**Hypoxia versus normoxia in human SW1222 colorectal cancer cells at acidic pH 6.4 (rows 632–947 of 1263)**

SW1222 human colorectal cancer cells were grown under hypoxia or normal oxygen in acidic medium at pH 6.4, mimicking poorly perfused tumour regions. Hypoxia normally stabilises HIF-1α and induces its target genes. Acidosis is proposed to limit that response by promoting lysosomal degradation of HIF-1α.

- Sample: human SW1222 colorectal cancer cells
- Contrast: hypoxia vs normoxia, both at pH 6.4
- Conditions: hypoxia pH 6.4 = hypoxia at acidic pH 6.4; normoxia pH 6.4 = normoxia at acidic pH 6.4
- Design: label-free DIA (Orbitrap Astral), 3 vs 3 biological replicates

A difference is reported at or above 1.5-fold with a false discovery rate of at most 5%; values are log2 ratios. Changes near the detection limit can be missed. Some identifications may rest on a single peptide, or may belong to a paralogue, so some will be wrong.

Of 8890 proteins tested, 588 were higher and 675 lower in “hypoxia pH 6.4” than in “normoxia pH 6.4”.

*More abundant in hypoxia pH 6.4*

| symbol | protein id | description | log2 fold change | same direction in |
| --- | --- | --- | --- | --- |
| SCARB2 | Q14108 | Lysosome membrane protein 2 | +1.0 | 3/3 |
| GPX3 | P22352 | Glutathione peroxidase 3 | +1.0 | 3/3 |
| ABCB6 | Q9NP58 | ATP-binding cassette sub-family B member 6 | +1.0 | 3/3 |
| CALB2 | P22676 | Calretinin | +1.0 | 3/3 |
| TXNRD1 | Q16881 | Thioredoxin reductase 1, cytoplasmic | +1.0 | 3/3 |
| PHLDB3 | Q6NSJ2 | Pleckstrin homology-like domain family B member 3 | +0.9 | 3/3 |
| TMEM43 | Q9BTV4 | Transmembrane protein 43 | +0.9 | 3/3 |
| CTH | P32929 | Cystathionine gamma-lyase | +0.9 | 3/3 |
| YIPF6 | Q96EC8 | Protein YIPF6 | +0.9 | 3/3 |
| ECE1 | P42892 | Endothelin-converting enzyme 1 | +0.9 | 3/3 |
| CDK16 | Q00536 | Cyclin-dependent kinase 16 | +0.9 | 3/3 |
| GAN | Q9H2C0 | Gigaxonin | +0.9 | 3/3 |
| MFSD10 | Q14728 | Major facilitator superfamily domain-containing protein 10 | +0.9 | 3/3 |
| BAK1 | Q16611 | Bcl-2 homologous antagonist/killer | +0.9 | 3/3 |
| MOB3A | Q96BX8 | MOB kinase activator 3A | +0.9 | 3/3 |
| ARL8A | Q96BM9 | ADP-ribosylation factor-like protein 8A | +0.9 | 3/3 |
| PCDH1 | Q08174 | Protocadherin-1 | +0.9 | 3/3 |
| TNFRSF10D | Q9UBN6 | Tumor necrosis factor receptor superfamily member 10D | +0.9 | 3/3 |
| DNM2 | P50570 | Dynamin-2 | +0.9 | 3/3 |
| KDM4C | Q9H3R0 | Lysine-specific demethylase 4C | +0.9 | 3/3 |
| FN1 | P02751 | Fibronectin | +0.9 | 3/3 |
| LAMA3 | Q16787 | Laminin subunit alpha-3 | +0.9 | 3/3 |
| CDA | P32320 | Cytidine deaminase | +0.9 | 3/3 |
| NT5E | P21589 | 5'-nucleotidase | +0.9 | 3/3 |
| RRAS | P10301 | Ras-related protein R-Ras | +0.9 | 3/3 |
| OAS1 | P00973 | 2'-5'-oligoadenylate synthase 1 | +0.9 | 3/3 |
| LDHA | P00338 | L-lactate dehydrogenase A chain | +0.9 | 3/3 |
| HEXB | P07686 | Beta-hexosaminidase subunit beta | +0.9 | 3/3 |
| DPCD | Q9BVM2 | Protein DPCD | +0.9 | 3/3 |
| S100A14 | Q9HCY8 | Protein S100-A14 | +0.9 | 3/3 |
| HSPA13 | P48723 | Heat shock 70 kDa protein 13 | +0.9 | 3/3 |
| HEPH | Q9BQS7 | Hephaestin | +0.9 | 3/3 |
| EGLN1 | Q9GZT9 | Egl nine homolog 1 | +0.9 | 3/3 |
| DHRS2 | Q13268 | Dehydrogenase/reductase SDR family member 2, mitochondrial | +0.9 | 3/3 |
| BTN3A3 | O00478 | Butyrophilin subfamily 3 member A3 | +0.9 | 3/3 |
| HMGCL | P35914 | Hydroxymethylglutaryl-CoA lyase, mitochondrial | +0.9 | 3/3 |
| HELZ2 | Q9BYK8 | 3'-5' exoribonuclease HELZ2 | +0.9 | 3/3 |
| RNF10 | Q8N5U6 | E3 ubiquitin-protein ligase RNF10 | +0.9 | 3/3 |
| TRAM1 | Q15629 | Translocating chain-associated membrane protein 1 | +0.9 | 3/3 |
| SIDT2 | Q8NBJ9 | SID1 transmembrane family member 2 | +0.9 | 3/3 |
| CYB5R3 | P00387 | NADH-cytochrome b5 reductase 3 | +0.9 | 3/3 |
| TMEM94 | Q12767 | Transmembrane protein 94 | +0.9 | 3/3 |
| HBP1 | O60381 | HMG box-containing protein 1 | +0.9 | 3/3 |
| TM9SF3 | Q9HD45 | Transmembrane 9 superfamily member 3 | +0.9 | 3/3 |
| TMCC3 | Q9ULS5 | Transmembrane and coiled-coil domain protein 3 | +0.9 | 3/3 |
| ARF4 | P18085 | ADP-ribosylation factor 4 | +0.9 | 3/3 |
| KLK14 | Q9P0G3 | Kallikrein-14 | +0.9 | 3/3 |
| FBXL20 | Q96IG2 | F-box/LRR-repeat protein 20 | +0.9 | 3/3 |
| TPM2 | P07951 | Tropomyosin beta chain | +0.9 | 3/3 |
| ACADVL | P49748 | Very long-chain specific acyl-CoA dehydrogenase, mitochondrial | +0.9 | 3/3 |
| CLDN3 | O15551 | Claudin-3 | +0.9 | 3/3 |
| RAB27B | O00194 | Ras-related protein Rab-27B | +0.9 | 3/3 |
| PLEK2 | Q9NYT0 | Pleckstrin-2 | +0.9 | 3/3 |
| CNNM4 | Q6P4Q7 | Metal transporter CNNM4 | +0.9 | 3/3 |
| FDFT1 | P37268 | Squalene synthase | +0.9 | 3/3 |
| MCU | Q8NE86 | Calcium uniporter protein, mitochondrial | +0.9 | 3/3 |
| H6PD | O95479 | GDH/6PGL endoplasmic bifunctional protein | +0.9 | 3/3 |
| HKDC1 | Q2TB90 | Hexokinase HKDC1 | +0.9 | 3/3 |
| CRYL1 | Q9Y2S2 | Lambda-crystallin homolog | +0.9 | 3/3 |
| PLEKHM1 | Q9Y4G2 | Pleckstrin homology domain-containing family M member 1 | +0.9 | 3/3 |
| SLC44A2 | Q8IWA5 | Choline transporter-like protein 2 | +0.9 | 3/3 |
| HK1 | P19367 | Hexokinase-1 | +0.9 | 3/3 |
| SHBG | P04278 | Sex hormone-binding globulin | +0.9 | 3/3 |
| EPS8L1 | Q8TE68 | Epidermal growth factor receptor kinase substrate 8-like protein 1 | +0.9 | 3/3 |
| COL12A1 | Q99715 | Collagen alpha-1(XII) chain | +0.9 | 3/3 |
| PEX7 | O00628 | Peroxisomal targeting signal 2 receptor | +0.9 | 3/3 |
| SLC17A5 | Q9NRA2 | Sialin | +0.9 | 3/3 |
| PPARG | P37231 | Peroxisome proliferator-activated receptor gamma | +0.9 | 3/3 |
| TBC1D9B | Q66K14 | TBC1 domain family member 9B | +0.9 | 3/3 |
| PDIA5 | Q14554 | Protein disulfide-isomerase A5 | +0.9 | 3/3 |
| COPB1 | P53618 | Coatomer subunit beta | +0.9 | 3/3 |
| SERPINB5 | P36952 | Serpin B5 | +0.9 | 3/3 |
| FBLN1 | P23142 | Fibulin-1 | +0.9 | 3/3 |
| FRRS1 | Q6ZNA5 | Ferric-chelate reductase 1 | +0.8 | 3/3 |
| BSPRY | Q5W0U4 | B box and SPRY domain-containing protein | +0.8 | 3/3 |
| TRADD | Q15628 | Tumor necrosis factor receptor type 1-associated DEATH domain protein | +0.8 | 3/3 |
| KRTCAP2 | Q8N6L1 | Dolichyl-diphosphooligosaccharide--protein glycosyltransferase subunit KCP2 | +0.8 | 3/3 |
| CDK11A | Q9UQ88 | Cyclin-dependent kinase 11A | +0.8 | 3/3 |
| TMEM167B | Q9NRX6 | Protein kish-B | +0.8 | 3/3 |
| EML2 | O95834 | Echinoderm microtubule-associated protein-like 2 | +0.8 | 3/3 |
| DAB2IP | Q5VWQ8 | Disabled homolog 2-interacting protein | +0.8 | 3/3 |
| MBOAT7 | Q96N66 | Membrane-bound acylglycerophosphatidylinositol O-acyltransferase MBOAT7 | +0.8 | 3/3 |
| SIRT2 | Q8IXJ6 | NAD-dependent protein deacetylase sirtuin-2 | +0.8 | 3/3 |
| ARFIP2 | P53365 | Arfaptin-2 | +0.8 | 3/3 |
| PLEKHH3 | Q7Z736 | Pleckstrin homology domain-containing family H member 3 | +0.8 | 3/3 |
| TMEM59 | Q9BXS4 | Transmembrane protein 59 | +0.8 | 3/3 |
| LAMB2 | P55268 | Laminin subunit beta-2 | +0.8 | 3/3 |
| PLIN2 | Q99541 | Perilipin-2 | +0.8 | 3/3 |
| SLC25A1 | P53007 | Tricarboxylate transport protein, mitochondrial | +0.8 | 3/3 |
| GLTP | Q9NZD2 | Glycolipid transfer protein | +0.8 | 3/3 |
| GPI | P06744 | Glucose-6-phosphate isomerase | +0.8 | 3/3 |
| MCEE | Q96PE7 | Methylmalonyl-CoA epimerase, mitochondrial | +0.8 | 3/3 |
| RBL2 | Q08999 | Retinoblastoma-like protein 2 | +0.8 | 3/3 |
| SLC9A1 | P19634 | Sodium/hydrogen exchanger 1 | +0.8 | 3/3 |
| PCSK9 | Q8NBP7 | Proprotein convertase subtilisin/kexin type 9 | +0.8 | 3/3 |
| SEC61B | P60468 | Protein transport protein Sec61 subunit beta | +0.8 | 3/3 |
| HGFAC | Q04756 | Hepatocyte growth factor activator serine protease | +0.8 | 3/3 |
| MYOF | Q9NZM1 | Myoferlin | +0.8 | 3/3 |
| PLOD3 | O60568 | Multifunctional procollagen lysine hydroxylase and glycosyltransferase LH3 | +0.8 | 3/3 |
| GRHL3 | Q8TE85 | Grainyhead-like protein 3 homolog | +0.8 | 3/3 |
| MBOAT1 | Q6ZNC8 | Membrane-bound glycerophospholipid O-acyltransferase 1 | +0.8 | 3/3 |
| ITPKC | Q96DU7 | Inositol-trisphosphate 3-kinase C | +0.8 | 3/3 |
| LPGAT1 | Q92604 | Acyl-CoA:lysophosphatidylglycerol acyltransferase 1 | +0.8 | 3/3 |
| PLA2G7 | Q13093 | Platelet-activating factor acetylhydrolase | +0.8 | 3/3 |
| SRPRA | P08240 | Signal recognition particle receptor subunit alpha | +0.8 | 3/3 |
| OXSR1 | O95747 | Serine/threonine-protein kinase OSR1 | +0.8 | 3/3 |
| CNTN1 | Q12860 | Contactin-1 | +0.8 | 3/3 |
| CIB1 | Q99828 | Calcium and integrin-binding protein 1 | +0.8 | 3/3 |
| BCAT2 | O15382 | Branched-chain-amino-acid aminotransferase, mitochondrial | +0.8 | 3/3 |
| KYAT1 | Q16773 | Kynurenine--oxoglutarate transaminase 1 | +0.8 | 3/3 |
| DDR1 | Q08345 | Epithelial discoidin domain-containing receptor 1 | +0.8 | 3/3 |
| PCYOX1L | Q8NBM8 | Prenylcysteine oxidase 1-like | +0.8 | 3/3 |
| TBC1D23 | Q9NUY8 | TBC1 domain family member 23 | +0.8 | 3/3 |
| TMED4 | Q7Z7H5 | Transmembrane emp24 domain-containing protein 4 | +0.8 | 3/3 |
| DAD1 | P61803 | Dolichyl-diphosphooligosaccharide--protein glycosyltransferase subunit DAD1 | +0.8 | 3/3 |
| RAB11FIP4 | Q86YS3 | Rab11 family-interacting protein 4 | +0.8 | 3/3 |
| KCTD14 | Q9BQ13 | BTB/POZ domain-containing protein KCTD14 | +0.8 | 3/3 |
| MOGS | Q13724 | Mannosyl-oligosaccharide glucosidase | +0.8 | 3/3 |
| SERPINF1 | P36955 | Pigment epithelium-derived factor | +0.8 | 3/3 |
| BCL3 | P20749 | B-cell lymphoma 3 protein | +0.8 | 3/3 |
| EFHD2 | Q96C19 | EF-hand domain-containing protein D2 | +0.8 | 3/3 |
| MAL2 | Q969L2 | Protein MAL2 | +0.8 | 3/3 |
| MAGED2 | Q9UNF1 | Melanoma-associated antigen D2 | +0.8 | 3/3 |
| B2M | P61769 | Beta-2-microglobulin | +0.8 | 3/3 |
| BIRC2 | Q13490 | Baculoviral IAP repeat-containing protein 2 | +0.8 | 3/3 |
| PGK1 | P00558 | Phosphoglycerate kinase 1 | +0.8 | 3/3 |
| ARFGEF3 | Q5TH69 | Brefeldin A-inhibited guanine nucleotide-exchange protein 3 | +0.8 | 3/3 |
| VNN1 | O95497 | Pantetheinase | +0.8 | 3/3 |
| HMGCS2 | P54868 | Hydroxymethylglutaryl-CoA synthase, mitochondrial | +0.8 | 3/3 |
| HES1 | Q14469 | Transcription factor HES-1 | +0.8 | 3/3 |
| COPG1 | Q9Y678 | Coatomer subunit gamma-1 | +0.8 | 3/3 |
| AKAP17A | Q02040 | A-kinase anchor protein 17A | +0.8 | 3/3 |
| RETREG3 | Q86VR2 | Reticulophagy regulator 3 | +0.8 | 3/3 |
| NRBP1 | Q9UHY1 | Nuclear receptor-binding protein | +0.8 | 3/3 |
| EIF2AK1 | Q9BQI3 | Eukaryotic translation initiation factor 2-alpha kinase 1 | +0.8 | 3/3 |
| SLC30A6 | Q6NXT4 | Zinc transporter 6 | +0.8 | 3/3 |
| MYO7B | Q6PIF6 | Unconventional myosin-VIIb | +0.8 | 3/3 |
| PIGB | Q92521 | GPI alpha-1,2-mannosyltransferase 3 | +0.8 | 3/3 |
| TMEM63B | Q5T3F8 | Mechanosensitive cation channel TMEM63B | +0.8 | 3/3 |
| TAPBP | O15533 | Tapasin | +0.8 | 3/3 |
| ANKZF1 | Q9H8Y5 | tRNA endonuclease ANKZF1 | +0.8 | 3/3 |
| PRAG1 | Q86YV5 | Inactive tyrosine-protein kinase PRAG1 | +0.8 | 3/3 |
| RAB25 | P57735 | Ras-related protein Rab-25 | +0.8 | 3/3 |
| RASSF3 | Q86WH2 | Ras association domain-containing protein 3 | +0.8 | 3/3 |
| PARD6B | Q9BYG5 | Partitioning defective 6 homolog beta | +0.8 | 3/3 |
| ITM2C | Q9NQX7 | Integral membrane protein 2C | +0.8 | 3/3 |
| CYP4F12 | Q9HCS2 | Cytochrome P450 4F12 | +0.8 | 3/3 |
| KRT20 | P35900 | Keratin, type I cytoskeletal 20 | +0.8 | 3/3 |
| RAB5B | P61020 | Ras-related protein Rab-5B | +0.8 | 3/3 |
| TMLHE | Q9NVH6 | Trimethyllysine dioxygenase, mitochondrial | +0.7 | 3/3 |
| GOLPH3L | Q9H4A5 | Golgi phosphoprotein 3-like | +0.7 | 3/3 |
| MAPRE3 | Q9UPY8 | Microtubule-associated protein RP/EB family member 3 | +0.7 | 3/3 |
| SPATA20 | Q8TB22 | Spermatogenesis-associated protein 20 | +0.7 | 3/3 |
| MAP2K1 | Q02750 | Dual specificity mitogen-activated protein kinase kinase 1 | +0.7 | 3/3 |
| GK | P32189 | Glycerol kinase | +0.7 | 3/3 |
| RAP1GAP | P47736 | Rap1 GTPase-activating protein 1 | +0.7 | 3/3 |
| RALB | P11234 | Ras-related protein Ral-B | +0.7 | 3/3 |
| PROS1 | P07225 | Vitamin K-dependent protein S | +0.7 | 3/3 |

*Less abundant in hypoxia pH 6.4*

| gene | protein id | name | log2 fold change | same direction in |
| --- | --- | --- | --- | --- |
| MGA | Q8IWI9 | MAX gene-associated protein | -1.1 | 3/3 |
| DACH1 | Q9UI36 | Dachshund homolog 1 | -1.1 | 3/3 |
| POLR1H | Q9P1U0 | DNA-directed RNA polymerase I subunit RPA12 | -1.1 | 3/3 |
| CENATAC | Q86UT8 | Centrosomal AT-AC splicing factor | -1.1 | 3/3 |
| XPA | P23025 | DNA repair protein complementing XP-A cells | -1.1 | 3/3 |
| PRRC2B | Q5JSZ5 | Protein PRRC2B | -1.1 | 3/3 |
| TSR3 | Q9UJK0 | 18S rRNA aminocarboxypropyltransferase | -1.1 | 3/3 |
| DNAJC15 | Q9Y5T4 | DnaJ homolog subfamily C member 15 | -1.1 | 3/3 |
| CHAF1B | Q13112 | Chromatin assembly factor 1 subunit B | -1.1 | 3/3 |
| RTF2 | Q9BY42 | Replication termination factor 2 | -1.1 | 3/3 |
| CTTNBP2 | Q8WZ74 | Cortactin-binding protein 2 | -1.1 | 3/3 |
| SAMD1 | Q6SPF0 | Sterile alpha motif domain-containing protein 1 | -1.1 | 3/3 |
| RBM4B | Q9BQ04 | RNA-binding protein 4B | -1.1 | 3/3 |
| PCNA | P12004 | Proliferating cell nuclear antigen | -1.1 | 3/3 |
| PPP2R1B | P30154 | Serine/threonine-protein phosphatase 2A 65 kDa regulatory subunit A beta isoform | -1.1 | 3/3 |
| INCENP | Q9NQS7 | Inner centromere protein | -1.1 | 3/3 |
| PCM1 | Q15154 | Pericentriolar material 1 protein | -1.1 | 3/3 |
| TNRC6A | Q8NDV7 | Trinucleotide repeat-containing gene 6A protein | -1.1 | 3/3 |
| ZNF445 | P59923 | Zinc finger protein 445 | -1.1 | 3/3 |
| RBM5 | P52756 | RNA-binding protein 5 | -1.1 | 3/3 |
| RPP25L | Q8N5L8 | Ribonuclease P protein subunit p25-like protein | -1.1 | 3/3 |
| CEP164 | Q9UPV0 | Centrosomal protein of 164 kDa | -1.1 | 3/3 |
| E4F1 | Q66K89 | Transcription factor E4F1 | -1.1 | 3/3 |
| TAF1C | Q15572 | TATA box-binding protein-associated factor RNA polymerase I subunit C | -1.1 | 3/3 |
| TPST1 | O60507 | Protein-tyrosine sulfotransferase 1 | -1.1 | 3/3 |
| TNRC6C | Q9HCJ0 | Trinucleotide repeat-containing gene 6C protein | -1.1 | 3/3 |
| GAL3ST2 | Q9H3Q3 | Galactose-3-O-sulfotransferase 2 | -1.1 | 3/3 |
| ESS2 | Q96DF8 | Splicing factor ESS-2 homolog | -1.1 | 3/3 |
| TXNDC16 | Q9P2K2 | Thioredoxin domain-containing protein 16 | -1.1 | 3/3 |
| LYSMD2 | Q8IV50 | LysM and putative peptidoglycan-binding domain-containing protein 2 | -1.1 | 3/3 |
| BICD1 | Q96G01 | Protein bicaudal D homolog 1 | -1.1 | 3/3 |
| MLLT6 | P55198 | Protein AF-17 | -1.1 | 3/3 |
| SCNM1 | Q9BWG6 | Sodium channel modifier 1 | -1.1 | 3/3 |
| MAX | P61244 | Protein max | -1.1 | 3/3 |
| PINX1 | Q96BK5 | PIN2/TERF1-interacting telomerase inhibitor 1 | -1.1 | 3/3 |
| MAD2L2 | Q9UI95 | Mitotic spindle assembly checkpoint protein MAD2B | -1.1 | 3/3 |
| MICB | Q29980 | MHC class I polypeptide-related sequence B | -1.1 | 3/3 |
| NET1 | Q7Z628 | Neuroepithelial cell-transforming gene 1 protein | -1.1 | 3/3 |
| DMKN | Q6E0U4 | Dermokine | -1.1 | 2/2 |
| PBK | Q96KB5 | Lymphokine-activated killer T-cell-originated protein kinase | -1.1 | 3/3 |
| PLEKHS1 | Q5SXH7 | Pleckstrin homology domain-containing family S member 1 | -1.1 | 3/3 |
| TCF25 | Q9BQ70 | Ribosome quality control complex subunit TCF25 | -1.1 | 3/3 |
| MKI67 | P46013 | Proliferation marker protein Ki-67 | -1.1 | 3/3 |
| LNX1 | Q8TBB1 | E3 ubiquitin-protein ligase LNX | -1.1 | 3/3 |
| PLK1 | P53350 | Serine/threonine-protein kinase PLK1 | -1.1 | 3/3 |
| GRSF1 | Q12849 | G-rich sequence factor 1 | -1.1 | 3/3 |
| LZTS2 | Q9BRK4 | Leucine zipper putative tumor suppressor 2 | -1.1 | 3/3 |
| IRAK2 | O43187 | Interleukin-1 receptor-associated kinase-like 2 | -1.1 | 3/3 |
| HYCC1 | Q9BYI3 | Hyccin | -1.1 | 3/3 |
| MBD4 | O95243 | Methyl-CpG-binding domain protein 4 | -1.1 | 3/3 |
| ESRRA | P11474 | Steroid hormone receptor ERR1 | -1.1 | 3/3 |
| ANKRD26 | Q9UPS8 | Ankyrin repeat domain-containing protein 26 | -1.1 | 3/3 |
| SLC6A6 | P31641 | Sodium- and chloride-dependent taurine transporter | -1.0 | 3/3 |
| CEP55 | Q53EZ4 | Centrosomal protein of 55 kDa | -1.0 | 3/3 |
| RBM38/RBM24 | Q9H0Z9 | RNA-binding protein 38 | -1.0 | 3/3 |
| DDX5 | P17844 | Probable ATP-dependent RNA helicase DDX5 | -1.0 | 3/3 |
| ICE1 | Q9Y2F5 | Little elongation complex subunit 1 | -1.0 | 3/3 |
| KMT5A | Q9NQR1 | N-lysine methyltransferase KMT5A | -1.0 | 3/3 |
| BAZ1B | Q9UIG0 | Tyrosine-protein kinase BAZ1B | -1.0 | 3/3 |
| HOXA13 | P31271 | Homeobox protein Hox-A13 | -1.0 | 3/3 |
| CALCOCO2 | Q13137 | Calcium-binding and coiled-coil domain-containing protein 2 | -1.0 | 3/3 |
| ZNF106 | Q9H2Y7 | Zinc finger protein 106 | -1.0 | 3/3 |
| VAV3 | Q9UKW4 | Guanine nucleotide exchange factor VAV3 | -1.0 | 3/3 |
| MBP | P02686 | Myelin basic protein | -1.0 | 2/2 |
| OSER1 | Q9NX31 | Oxidative stress-responsive serine-rich protein 1 | -1.0 | 3/3 |
| DNAAF2 | Q9NVR5 | Protein kintoun | -1.0 | 3/3 |
| MNX1 | P50219 | Motor neuron and pancreas homeobox protein 1 | -1.0 | 3/3 |
| KIFC1 | Q9BW19 | Kinesin-like protein KIFC1 | -1.0 | 3/3 |
| CCDC137 | Q6PK04 | Coiled-coil domain-containing protein 137 | -1.0 | 3/3 |
| TFCP2L1 | Q9NZI6 | Transcription factor CP2-like protein 1 | -1.0 | 2/2 |
| SOX9 | P48436 | Transcription factor SOX-9 | -1.0 | 3/3 |
| SINHCAF | Q9NP50 | SIN3-HDAC complex-associated factor | -1.0 | 3/3 |
| TONSL | Q96HA7 | Tonsoku-like protein | -1.0 | 3/3 |
| UBL5 | Q9BZL1 | Ubiquitin-like protein 5 | -1.0 | 3/3 |
| SETX | Q7Z333 | Probable helicase senataxin | -1.0 | 3/3 |
| FBXO9 | Q9UK97 | F-box only protein 9 | -1.0 | 3/3 |
| QSER1 | Q2KHR3 | Glutamine and serine-rich protein 1 | -1.0 | 3/3 |
| SIK3 | Q9Y2K2 | Serine/threonine-protein kinase SIK3 | -1.0 | 3/3 |
| ATF7IP | Q6VMQ6 | Activating transcription factor 7-interacting protein 1 | -1.0 | 3/3 |
| SLC19A1 | P41440 | Reduced folate transporter | -1.0 | 3/3 |
| CDT1 | Q9H211 | DNA replication factor Cdt1 | -1.0 | 3/3 |
| CEP85 | Q6P2H3 | Centrosomal protein of 85 kDa | -1.0 | 3/3 |
| ICE2 | Q659A1 | Little elongation complex subunit 2 | -1.0 | 3/3 |
| FBXO28 | Q9NVF7 | F-box only protein 28 | -1.0 | 3/3 |
| TNRC6B | Q9UPQ9 | Trinucleotide repeat-containing gene 6B protein | -1.0 | 3/3 |
| AAMP | Q13685 | Angio-associated migratory cell protein | -1.0 | 3/3 |
| ECD | O95905 | Protein ecdysoneless homolog | -1.0 | 3/3 |
| POLR2K | P53803 | DNA-directed RNA polymerases I, II, and III subunit RPABC4 | -1.0 | 3/3 |
| EXPH5 | Q8NEV8 | Exophilin-5 | -1.0 | 3/3 |
| SPOP | O43791 | Speckle-type POZ protein | -1.0 | 3/3 |
| SATB2 | Q9UPW6 | DNA-binding protein SATB2 | -1.0 | 3/3 |
| EZH2 | Q15910 | Histone-lysine N-methyltransferase EZH2 | -1.0 | 3/3 |
| BARD1 | Q99728 | BRCA1-associated RING domain protein 1 | -1.0 | 3/3 |
| CDCA8 | Q53HL2 | Borealin | -1.0 | 3/3 |
| PPRC1 | Q5VV67 | Peroxisome proliferator-activated receptor gamma coactivator-related protein 1 | -1.0 | 3/3 |
| PROSER1 | Q86XN7 | Proline and serine-rich protein 1 | -1.0 | 3/3 |
| LMO4 | P61968 | LIM domain transcription factor LMO4 | -1.0 | 3/3 |
| UBAP2 | Q5T6F2 | Ubiquitin-associated protein 2 | -1.0 | 3/3 |
| NUSAP1 | Q9BXS6 | Nucleolar and spindle-associated protein 1 | -1.0 | 3/3 |
| UCK1 | Q9HA47 | Uridine-cytidine kinase 1 | -1.0 | 3/3 |
| RMI1 | Q9H9A7 | RecQ-mediated genome instability protein 1 | -1.0 | 3/3 |
| WRN | Q14191 | Bifunctional 3'-5' exonuclease/ATP-dependent helicase WRN | -1.0 | 3/3 |
| USP13 | Q92995 | Ubiquitin carboxyl-terminal hydrolase 13 | -1.0 | 3/3 |
| TYSND1 | Q2T9J0 | Peroxisomal leader peptide-processing protease | -1.0 | 3/3 |
| ZNF799 | Q96GE5 | Zinc finger protein 799 | -1.0 | 3/3 |
| HMCES | Q96FZ2 | Abasic site processing protein HMCES | -1.0 | 3/3 |
| CFAP298 | P57076 | Cilia- and flagella-associated protein 298 | -1.0 | 3/3 |
| RPF1 | Q9H9Y2 | Ribosome production factor 1 | -1.0 | 3/3 |
| UTP14A | Q9BVJ6 | U3 small nucleolar RNA-associated protein 14 homolog A | -1.0 | 3/3 |
| WDR74 | Q6RFH5 | WD repeat-containing protein 74 | -1.0 | 3/3 |
| PRIM1 | P49642 | DNA primase small subunit | -1.0 | 3/3 |
| ISCA1 | Q9BUE6 | Iron-sulfur cluster assembly 1 homolog, mitochondrial | -1.0 | 3/3 |
| USP42 | Q9H9J4 | Ubiquitin carboxyl-terminal hydrolase 42 | -1.0 | 3/3 |
| PIN1 | Q13526 | Peptidyl-prolyl cis-trans isomerase NIMA-interacting 1 | -1.0 | 3/3 |
| CHURC1 | Q8WUH1 | Protein Churchill | -1.0 | 3/3 |
| TACC1 | O75410 | Transforming acidic coiled-coil-containing protein 1 | -1.0 | 3/3 |
| MTBP | Q96DY7 | Mdm2-binding protein | -1.0 | 3/3 |
| CEBPB | P17676 | CCAAT/enhancer-binding protein beta | -1.0 | 3/3 |
| PSMC3IP | Q9P2W1 | Homologous-pairing protein 2 homolog | -1.0 | 3/3 |
| GAMT | Q14353 | Guanidinoacetate N-methyltransferase | -1.0 | 3/3 |
| RRS1 | Q15050 | Ribosome biogenesis regulatory protein homolog | -1.0 | 3/3 |
| TOPBP1 | Q92547 | DNA topoisomerase 2-binding protein 1 | -1.0 | 3/3 |
| MRTFB | Q9ULH7 | Myocardin-related transcription factor B | -1.0 | 3/3 |
| SPECC1 | Q5M775 | Cytospin-B | -1.0 | 3/3 |
| FAT1 | Q14517 | Protocadherin Fat 1 | -1.0 | 3/3 |
| BBS2 | Q9BXC9 | BBSome complex member BBS2 | -1.0 | 3/3 |
| TASOR2 | Q5VWN6 | Protein TASOR 2 | -1.0 | 3/3 |
| ZNF91 | Q05481 | Zinc finger protein 91 | -1.0 | 3/3 |
| ZFYVE16 | Q7Z3T8 | Zinc finger FYVE domain-containing protein 16 | -1.0 | 3/3 |
| POLA1 | P09884 | DNA polymerase alpha catalytic subunit | -1.0 | 3/3 |
| SLC7A6 | Q92536 | Y+L amino acid transporter 2 | -1.0 | 3/3 |
| MTERF3 | Q96E29 | Transcription termination factor 3, mitochondrial | -0.9 | 3/3 |
| GPATCH4 | Q5T3I0 | G patch domain-containing protein 4 | -0.9 | 3/3 |
| KIF4A | O95239 | Chromosome-associated kinesin KIF4A | -0.9 | 3/3 |
| BEND3 | Q5T5X7 | BEN domain-containing protein 3 | -0.9 | 3/3 |
| PMS1 | P54277 | PMS1 protein homolog 1 | -0.9 | 3/3 |
| CEP152 | O94986 | Centrosomal protein of 152 kDa | -0.9 | 3/3 |
| GTPBP10 | A4D1E9 | GTP-binding protein 10 | -0.9 | 3/3 |
| NPM3 | O75607 | Nucleoplasmin-3 | -0.9 | 3/3 |
| ZBTB24 | O43167 | Zinc finger and BTB domain-containing protein 24 | -0.9 | 3/3 |
| TRMT112 | Q9UI30 | Multifunctional methyltransferase subunit TRM112-like protein | -0.9 | 3/3 |
| PRELID3B | Q9Y3B1 | PRELI domain containing protein 3B | -0.9 | 3/3 |
| WRAP53 | Q9BUR4 | Telomerase Cajal body protein 1 | -0.9 | 3/3 |
| KIF20A | O95235 | Kinesin-like protein KIF20A | -0.9 | 3/3 |
| NCAPH2 | Q6IBW4 | Condensin-2 complex subunit H2 | -0.9 | 3/3 |
| TCAF1 | Q9Y4C2 | TRPM8 channel-associated factor 1 | -0.9 | 3/3 |
| TRIM32 | Q13049 | E3 ubiquitin-protein ligase TRIM32 | -0.9 | 3/3 |
| FOXA1 | P55317 | Hepatocyte nuclear factor 3-alpha | -0.9 | 3/3 |
| MTRR | Q9UBK8 | Methionine synthase reductase | -0.9 | 3/3 |
| KANK1 | Q14678 | KN motif and ankyrin repeat domain-containing protein 1 | -0.9 | 3/3 |
| MAP7D1 | Q3KQU3 | MAP7 domain-containing protein 1 | -0.9 | 3/3 |
| IKBKG | Q9Y6K9 | NF-kappa-B essential modulator | -0.9 | 3/3 |
| XRCC3 | O43542 | DNA repair protein XRCC3 | -0.9 | 3/3 |
| SLX4 | Q8IY92 | Structure-specific endonuclease subunit SLX4 | -0.9 | 3/3 |
| ZNF595 | Q8IYB9 | Zinc finger protein 595 | -0.9 | 3/3 |
| NOP16 | Q9Y3C1 | Nucleolar protein 16 | -0.9 | 3/3 |
| PHAX | Q9H814 | Phosphorylated adapter RNA export protein | -0.9 | 3/3 |
| RFWD3 | Q6PCD5 | E3 ubiquitin-protein ligase RFWD3 | -0.9 | 3/3 |